Title: PF3D7_1019600 PH domain-containing protein, Plasmodium falciparum

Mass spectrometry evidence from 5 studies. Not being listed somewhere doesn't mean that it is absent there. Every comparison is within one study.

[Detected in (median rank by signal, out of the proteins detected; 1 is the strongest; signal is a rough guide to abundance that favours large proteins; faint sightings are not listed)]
  cultured cells (Plasmodium falciparum with Homo sapiens)	rank 1700 of 2600 (1 study)
  gametocytes	rank 2700 of 4300 (1 study)
  cultured cells	rank 2600 of 3900 (2 studies, 2500 to 2700)

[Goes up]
  GID2 knockout vs wild type [Plasmodium falciparum parasites in cultured human red blood cells, whole cell lysate]: 1.7× (n=5)

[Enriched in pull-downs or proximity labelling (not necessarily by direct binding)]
  rapalog vs no rapalog (C-terminal miniTurbo) [streptavidin pull-downs from asynchronous blood-stage Plasmodium falciparum parasites with endogenously tagged AP1 mu subunit and C-terminally fused miniTurbo]: 2.4× (n=2)
  rapalog vs no rapalog (N-terminal miniTurbo) [streptavidin pull-downs from asynchronous blood-stage Plasmodium falciparum parasites with endogenously tagged AP1 mu subunit and N-terminally fused miniTurbo]: 2.7× (n=2)
  PhIL1-BirA-GFP with biotin vs wild-type 3D7 with biotin [streptavidin pull-downs from Plasmodium falciparum PfPhIL1-BirA-GFP blood-stage parasites vs streptavidin pull-downs from Plasmodium falciparum 3D7 blood-stage parasites]: 3.5× (n=2)